Whole-cell proteome of budding yeast carrying a genome-integrated YFP fusion of wild-type 1POK [1-444 of 3553]

Budding yeast cells were engineered to express a bacterial homomeric protein, known by its structure code 1POK, fused to the yellow fluorescent protein YFP from a construct integrated into the genome. This wild-type fusion is the reference for mutant versions designed either to polymerize into filaments while staying folded (agglomerates) or to misfold and aggregate. Whole cells were lysed in SDS, digested with trypsin and analysed by label-free shotgun proteomics.

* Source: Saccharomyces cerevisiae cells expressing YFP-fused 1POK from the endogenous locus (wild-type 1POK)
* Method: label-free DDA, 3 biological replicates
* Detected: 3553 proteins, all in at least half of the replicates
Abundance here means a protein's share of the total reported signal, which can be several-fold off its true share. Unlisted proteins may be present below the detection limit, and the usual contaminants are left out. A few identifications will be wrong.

| rank | gene | abundance (%) |
| --- | --- | --- |
| 1 | PDC1 | 2.4 |
| 2 | PGK1 | 2.3 |
| 3 | ENO2 | 1.9 |
| 4 | EFT1 | 1.3 |
| 5 | RPP0 | 1.2 |
| 6 | RPS17A | 1.1 |
| 7 | RPS27A | 1 |
| 8 | MET6 | 0.98 |
| 9 | TDH3 | 0.93 |
| 10 | TPI1 | 0.74 |
| 11 | RPS19A | 0.72 |
| 12 | SSZ1 | 0.72 |
| 13 | RPS12 | 0.66 |
| 14 | ACT1 | 0.64 |
| 15 | RPL12A | 0.63 |
| 16 | RPS7A | 0.62 |
| 17 | ALD6 | 0.57 |
| 18 | GPM1 | 0.55 |
| 19 | RPS4A | 0.53 |
| 20 | RPL2A | 0.53 |
| 21 | PDI1 | 0.49 |
| 22 | HSP60 | 0.49 |
| 23 | CDC19 | 0.47 |
| 24 | CYS4 | 0.47 |
| 25 | RPS16A | 0.45 |
| 26 | ALA1 | 0.45 |
| 27 | FAS2 | 0.43 |
| 28 | PAB1 | 0.43 |
| 29 | RPL20A | 0.43 |
| 30 | YEF3 | 0.43 |
| 31 | SEC53 | 0.42 |
| 32 | RPP1A | 0.42 |
| 33 | RPS25B | 0.41 |
| 34 | RPS5 | 0.41 |
| 35 | RPS13 | 0.41 |
| 36 | HHF1 | 0.39 |
| 37 | TAL1 | 0.39 |
| 38 | ENO1 | 0.38 |
| 39 | KAP123 | 0.38 |
| 40 | RPL35A | 0.37 |
| 41 | TEF1 | 0.37 |
| 42 | FPR1 | 0.35 |
| 43 | SOD1 | 0.35 |
| 44 | RPL10 | 0.35 |
| 45 | SSE1 | 0.35 |
| 46 | FAS1 | 0.35 |
| 47 | ZEO1 | 0.34 |
| 48 | PGI1 | 0.34 |
| 49 | RPS24A | 0.33 |
| 50 | GND1 | 0.33 |
| 51 | ADH1 | 0.32 |
| 52 | RPS3 | 0.32 |
| 53 | VMA2 | 0.32 |
| 54 | LEU1 | 0.31 |
| 55 | THR4 | 0.31 |
| 56 | ATP2 | 0.31 |
| 57 | GCN1 | 0.3 |
| 58 | POR1 | 0.3 |
| 59 | ASC1 | 0.3 |
| 60 | TKL1 | 0.29 |
| 61 | VMA1 | 0.29 |
| 62 | TIF1 | 0.28 |
| 63 | HXK2 | 0.28 |
| 64 | RPS6A | 0.27 |
| 65 | RPL5 | 0.27 |
| 66 | RPS18A | 0.27 |
| 67 | VAS1 | 0.27 |
| 68 | SCP160 | 0.27 |
| 69 | ILS1 | 0.26 |
| 70 | ACC1 | 0.25 |
| 71 | RPS29A | 0.25 |
| 72 | SHM2 | 0.25 |
| 73 | STI1 | 0.25 |
| 74 | SIS1 | 0.24 |
| 75 | CPR1 | 0.24 |
| 76 | ILV5 | 0.24 |
| 77 | LSP1 | 0.23 |
| 78 | NOP56 | 0.23 |
| 79 | GUS1 | 0.22 |
| 80 | BFR1 | 0.22 |
| 81 | HOM6 | 0.22 |
| 82 | ATP1 | 0.22 |
| 83 | CYS3 | 0.22 |
| 84 | PFK1 | 0.22 |
| 85 | RPS7B | 0.22 |
| 86 | HSP104 | 0.22 |
| 87 | HSP10 | 0.22 |
| 88 | SAR1 | 0.21 |
| 89 | TRX2 | 0.21 |
| 90 | CDC60 | 0.21 |
| 91 | OYE2 | 0.21 |
| 92 | SES1 | 0.21 |
| 93 | TSA1 | 0.21 |
| 94 | RPL27A | 0.2 |
| 95 | TMA19 | 0.2 |
| 96 | EGD2 | 0.2 |
| 97 | URA2 | 0.2 |
| 98 | PFK2 | 0.2 |
| 99 | NSR1 | 0.19 |
| 100 | RPL23A | 0.19 |
| 101 | RPS20 | 0.19 |
| 102 | RPL28 | 0.19 |
| 103 | BGL2 | 0.19 |
| 104 | RPG1 | 0.19 |
| 105 | OLA1 | 0.18 |
| 106 | DED1 | 0.18 |
| 107 | VPS1 | 0.18 |
| 108 | RPL8B | 0.18 |
| 109 | PRO2 | 0.18 |
| 110 | SAH1 | 0.18 |
| 111 | ADK1 | 0.18 |
| 112 | HSC82 | 0.17 |
| 113 | CLU1 | 0.17 |
| 114 | NIP1 | 0.17 |
| 115 | EFB1 | 0.17 |
| 116 | GDH1 | 0.17 |
| 117 | KRS1 | 0.17 |
| 118 | ERG13 | 0.17 |
| 119 | ERG10 | 0.17 |
| 120 | GRS1 | 0.17 |
| 121 | ADE6 | 0.17 |
| 122 | CDC48 | 0.17 |
| 123 | TRX1 | 0.16 |
| 124 | RPL1A | 0.16 |
| 125 | SUB2 | 0.16 |
| 126 | NEW1 | 0.16 |
| 127 | RPL38 | 0.16 |
| 128 | GLY1 | 0.16 |
| 129 | HSP26 | 0.16 |
| 130 | UBA1 | 0.16 |
| 131 | ILV2 | 0.16 |
| 132 | SSA2 | 0.15 |
| 133 | VMA5 | 0.15 |
| 134 | PIL1 | 0.15 |
| 135 | WTM1 | 0.15 |
| 136 | VTC3 | 0.14 |
| 137 | KAR2 | 0.14 |
| 138 | ACS2 | 0.14 |
| 139 | AHP1 | 0.14 |
| 140 | RPL17A | 0.14 |
| 141 | MMF1 | 0.14 |
| 142 | QCR2 | 0.14 |
| 143 | FRS1 | 0.14 |
| 144 | MDH1 | 0.14 |
| 145 | RPS2 | 0.13 |
| 146 | YDL124W | 0.13 |
| 147 | TPM1 | 0.13 |
| 148 | RPS29B | 0.13 |
| 149 | ERG20 | 0.13 |
| 150 | ADO1 | 0.13 |
| 151 | RPS14B | 0.13 |
| 152 | RPN1 | 0.13 |
| 153 | 49/69/298_1pok-wt | 0.13 |
| 154 | GVP36 | 0.13 |
| 155 | CCT2 | 0.12 |
| 156 | TYS1 | 0.12 |
| 157 | ARO8 | 0.12 |
| 158 | COR1 | 0.12 |
| 159 | CHC1 | 0.12 |
| 160 | ATP5 | 0.12 |
| 161 | SEC21 | 0.12 |
| 162 | TDH1 | 0.12 |
| 163 | YHR020W | 0.12 |
| 164 | SHM1 | 0.12 |
| 165 | VMA4 | 0.12 |
| 166 | LIA1 | 0.12 |
| 167 | SAC6 | 0.11 |
| 168 | GLN4 | 0.11 |
| 169 | GUA1 | 0.11 |
| 170 | ADE3 | 0.11 |
| 171 | PMA1 | 0.11 |
| 172 | MIR1 | 0.11 |
| 173 | RPS22A | 0.11 |
| 174 | STM1 | 0.11 |
| 175 | APT1 | 0.11 |
| 176 | GPP1 | 0.11 |
| 177 | RPL26B | 0.11 |
| 178 | TCP1 | 0.11 |
| 179 | YNL247W | 0.11 |
| 180 | SGT2 | 0.11 |
| 181 | RPL3 | 0.11 |
| 182 | FBA1 | 0.1 |
| 183 | PHO88 | 0.1 |
| 184 | NCP1 | 0.1 |
| 185 | MBF1 | 0.1 |
| 186 | RPS8A | 0.1 |
| 187 | RPN2 | 0.1 |
| 188 | ATP3 | 0.1 |
| 189 | GUK1 | 0.1 |
| 190 | CPA2 | 0.1 |
| 191 | ARO1 | 0.1 |
| 192 | SUP45 | 0.1 |
| 193 | RPS1B | 0.1 |
| 194 | ZUO1 | 0.098 |
| 195 | PSA1 | 0.097 |
| 196 | ADE13 | 0.097 |
| 197 | IDP1 | 0.097 |
| 198 | ADE12 | 0.097 |
| 199 | MET17 | 0.097 |
| 200 | RPL11A | 0.097 |
| 201 | ARG4 | 0.097 |
| 202 | VMA13 | 0.097 |
| 203 | TEF4 | 0.097 |
| 204 | GLK1 | 0.096 |
| 205 | MLC1 | 0.095 |
| 206 | RPN9 | 0.095 |
| 207 | APE2 | 0.094 |
| 208 | PMI40 | 0.093 |
| 209 | SEC23 | 0.093 |
| 210 | APA1 | 0.093 |
| 211 | ADE57 | 0.093 |
| 212 | SER1 | 0.093 |
| 213 | TRP5 | 0.092 |
| 214 | BAT1 | 0.092 |
| 215 | SNU13 | 0.092 |
| 216 | SSC1 | 0.092 |
| 217 | PEP4 | 0.092 |
| 218 | YMR226C | 0.091 |
| 219 | ILV1 | 0.091 |
| 220 | 48_YFP | 0.09 |
| 221 | CAR2 | 0.09 |
| 222 | LAT1 | 0.089 |
| 223 | ACO1 | 0.089 |
| 224 | SMT3 | 0.089 |
| 225 | YDR341C | 0.089 |
| 226 | FRS2 | 0.088 |
| 227 | MDN1 | 0.088 |
| 228 | DAK1 | 0.087 |
| 229 | VTC4 | 0.087 |
| 230 | CPR6 | 0.087 |
| 231 | BMH1 | 0.086 |
| 232 | DBP2 | 0.086 |
| 233 | EDE1 | 0.086 |
| 234 | RPL22A | 0.085 |
| 235 | FUR1 | 0.085 |
| 236 | TOM70 | 0.085 |
| 237 | CCT3 | 0.085 |
| 238 | HSP12 | 0.084 |
| 239 | RPL16B | 0.084 |
| 240 | GET3 | 0.084 |
| 241 | VTC2 | 0.084 |
| 242 | TUB2 | 0.084 |
| 243 | DBP5 | 0.084 |
| 244 | LSC1 | 0.084 |
| 245 | RPP2B | 0.084 |
| 246 | YHB1 | 0.083 |
| 247 | NOP58 | 0.083 |
| 248 | HMF1 | 0.082 |
| 249 | CCT7 | 0.082 |
| 250 | EXG1 | 0.082 |
| 251 | SAM2 | 0.082 |
| 252 | HXK1 | 0.081 |
| 253 | SEC31 | 0.08 |
| 254 | IPP1 | 0.08 |
| 255 | AAT2 | 0.08 |
| 256 | URA1 | 0.079 |
| 257 | TOM40 | 0.079 |
| 258 | DUG1 | 0.079 |
| 259 | PDA1 | 0.079 |
| 260 | TIF3 | 0.078 |
| 261 | SSA1 | 0.078 |
| 262 | RPL32 | 0.077 |
| 263 | CDC33 | 0.077 |
| 264 | ILV3 | 0.076 |
| 265 | GCN20 | 0.075 |
| 266 | RPS23A | 0.075 |
| 267 | YNK1 | 0.075 |
| 268 | POL30 | 0.075 |
| 269 | HRI1 | 0.075 |
| 270 | COF1 | 0.075 |
| 271 | ATP4 | 0.074 |
| 272 | IDH1 | 0.074 |
| 273 | ARB1 | 0.074 |
| 274 | XRN1 | 0.074 |
| 275 | ADH4 | 0.073 |
| 276 | YDJ1 | 0.073 |
| 277 | LEU4 | 0.073 |
| 278 | THR1 | 0.073 |
| 279 | RNR4 | 0.072 |
| 280 | ALD4 | 0.072 |
| 281 | MRP8 | 0.072 |
| 282 | NPL3 | 0.07 |
| 283 | MES1 | 0.07 |
| 284 | RRP5 | 0.07 |
| 285 | ABF2 | 0.07 |
| 286 | HTS1 | 0.069 |
| 287 | MDH3 | 0.069 |
| 288 | RPT3 | 0.069 |
| 289 | GRX1 | 0.069 |
| 290 | RPT1 | 0.068 |
| 291 | AAH1 | 0.068 |
| 292 | GLT1 | 0.068 |
| 293 | PHB1 | 0.068 |
| 294 | RPC40 | 0.067 |
| 295 | ARG7 | 0.067 |
| 296 | EIS1 | 0.067 |
| 297 | CCT8 | 0.067 |
| 298 | ADH3 | 0.067 |
| 299 | ZWF1 | 0.067 |
| 300 | PRE5 | 0.066 |
| 301 | NCL1 | 0.066 |
| 302 | YGR130C | 0.066 |
| 303 | TRR1 | 0.066 |
| 304 | HCR1 | 0.065 |
| 305 | MGE1 | 0.065 |
| 306 | RPA190 | 0.064 |
| 307 | PET9 | 0.064 |
| 308 | CRN1 | 0.064 |
| 309 | UGP1 | 0.064 |
| 310 | RPB2 | 0.063 |
| 311 | ABP1 | 0.063 |
| 312 | NPT1 | 0.062 |
| 313 | HNT1 | 0.062 |
| 314 | HIS7 | 0.062 |
| 315 | APE3 | 0.062 |
| 316 | RAD23 | 0.061 |
| 317 | LYS9 | 0.061 |
| 318 | CDC3 | 0.061 |
| 319 | PGM2 | 0.061 |
| 320 | TRP2 | 0.06 |
| 321 | ZPS1 | 0.06 |
| 322 | RPL4A | 0.06 |
| 323 | KGD1 | 0.06 |
| 324 | YLR179C | 0.06 |
| 325 | SRV2 | 0.06 |
| 326 | RPL18A | 0.06 |
| 327 | USO1 | 0.059 |
| 328 | SEC7 | 0.059 |
| 329 | GCV3 | 0.058 |
| 330 | SEC14 | 0.058 |
| 331 | CCT4 | 0.057 |
| 332 | ALD5 | 0.057 |
| 333 | ARC1 | 0.057 |
| 334 | YIP3 | 0.057 |
| 335 | CDC37 | 0.057 |
| 336 | RPN12 | 0.057 |
| 337 | PDB1 | 0.056 |
| 338 | YRA1 | 0.056 |
| 339 | IMD3 | 0.056 |
| 340 | SBP1 | 0.056 |
| 341 | RPT5 | 0.056 |
| 342 | NAP1 | 0.056 |
| 343 | VPH1 | 0.056 |
| 344 | SAM1 | 0.055 |
| 345 | CRM1 | 0.055 |
| 346 | RRP12 | 0.055 |
| 347 | RPS1A | 0.055 |
| 348 | ADE16 | 0.055 |
| 349 | RPS15 | 0.055 |
| 350 | DPM1 | 0.054 |
| 351 | ADE17 | 0.054 |
| 352 | HHT1 | 0.054 |
| 353 | MTC1 | 0.054 |
| 354 | TPS1 | 0.054 |
| 355 | ASN2 | 0.054 |
| 356 | ARA1 | 0.053 |
| 357 | RVS161 | 0.053 |
| 358 | TIF5 | 0.053 |
| 359 | PRT1 | 0.053 |
| 360 | DPS1 | 0.053 |
| 361 | RPS21B | 0.053 |
| 362 | RPO21 | 0.053 |
| 363 | RPS28B | 0.053 |
| 364 | CSE1 | 0.052 |
| 365 | MNP1 | 0.052 |
| 366 | PAN1 | 0.052 |
| 367 | ADE1 | 0.052 |
| 368 | PSE1 | 0.052 |
| 369 | RPL25 | 0.052 |
| 370 | NOP1 | 0.051 |
| 371 | RPL26A | 0.051 |
| 372 | DED81 | 0.051 |
| 373 | THS1 | 0.051 |
| 374 | HEM15 | 0.051 |
| 375 | MIS1 | 0.051 |
| 376 | HIS4 | 0.051 |
| 377 | DYS1 | 0.051 |
| 378 | FUN12 | 0.051 |
| 379 | SPA2 | 0.051 |
| 380 | SLA2 | 0.051 |
| 381 | RNA1 | 0.05 |
| 382 | FES1 | 0.05 |
| 383 | WRS1 | 0.05 |
| 384 | VMA6 | 0.05 |
| 385 | SSS1 | 0.05 |
| 386 | SEC16 | 0.05 |
| 387 | RPO26 | 0.05 |
| 388 | HOM2 | 0.049 |
| 389 | SRO9 | 0.049 |
| 390 | TIF34 | 0.049 |
| 391 | SXM1 | 0.049 |
| 392 | PRX1 | 0.049 |
| 393 | SCS2 | 0.049 |
| 394 | SFM1 | 0.049 |
| 395 | PAA1 | 0.049 |
| 396 | CBR1 | 0.049 |
| 397 | PIM1 | 0.048 |
| 398 | RPL17B | 0.048 |
| 399 | SOL3 | 0.048 |
| 400 | THO1 | 0.048 |
| 401 | CUB1 | 0.048 |
| 402 | KAP95 | 0.048 |
| 403 | CIT1 | 0.048 |
| 404 | RPT2 | 0.047 |
| 405 | FAA1 | 0.047 |
| 406 | GRX2 | 0.047 |
| 407 | RPN7 | 0.047 |
| 408 | RPP2A | 0.047 |
| 409 | ECM29 | 0.047 |
| 410 | RPS21A | 0.047 |
| 411 | HSP82 | 0.047 |
| 412 | HTA1 | 0.047 |
| 413 | RPL36B | 0.047 |
| 414 | SRP1 | 0.046 |
| 415 | BBC1 | 0.046 |
| 416 | OST1 | 0.046 |
| 417 | CAM1 | 0.046 |
| 418 | PRD1 | 0.046 |
| 419 | MLP1 | 0.046 |
| 420 | LYS12 | 0.046 |
| 421 | RPL19A | 0.045 |
| 422 | EGD1 | 0.045 |
| 423 | SFB3 | 0.045 |
| 424 | HIS1 | 0.045 |
| 425 | PST2 | 0.045 |
| 426 | NUM1 | 0.045 |
| 427 | PRE9 | 0.045 |
| 428 | SPE3 | 0.045 |
| 429 | ETR1 | 0.045 |
| 430 | DLD3 | 0.045 |
| 431 | NUG1 | 0.045 |
| 432 | RDL1 | 0.044 |
| 433 | RPS11A | 0.044 |
| 434 | ARP3 | 0.044 |
| 435 | URA7 | 0.044 |
| 436 | YPR1 | 0.044 |
| 437 | PDX1 | 0.044 |
| 438 | CPS1 | 0.044 |
| 439 | LHP1 | 0.044 |
| 440 | CCT6 | 0.044 |
| 441 | DHH1 | 0.043 |
| 442 | ARO2 | 0.043 |
| 443 | RPL16A | 0.043 |
| 444 | GRE3 | 0.043 |

Glycolytic enzymes such as pyruvate decarboxylase, phosphoglycerate kinase and enolase lead the list, together with translation elongation factors and many ribosomal proteins. This is the typical profile of yeast growing fermentatively on glucose.